## LOC100796372 Co-chaperone protein p23 in Glycine max

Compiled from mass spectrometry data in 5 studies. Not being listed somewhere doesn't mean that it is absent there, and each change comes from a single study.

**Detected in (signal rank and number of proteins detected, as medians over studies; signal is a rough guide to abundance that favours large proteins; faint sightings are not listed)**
radicle | #450 of 3100 (1 study)
root | #1100 of 5500 (1 study)
seed | #1200 of 3500 (1 study)
leaf | #1400 of 4500 (2 studies, 860 to 1900)